== NCU10311, Mitochondrial ribosomal protein subunit S4, Neurospora crassa [A7UXE7] ==

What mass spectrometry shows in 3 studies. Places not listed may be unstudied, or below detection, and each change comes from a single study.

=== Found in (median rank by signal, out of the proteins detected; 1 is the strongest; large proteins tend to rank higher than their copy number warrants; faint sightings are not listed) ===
* conidia | no. 830 of 3600 (1 study)
* mycelium | no. 880 of 3600 (1 study)
* cultured cells | no. 850 of 3200 (2 studies, 810 to 880)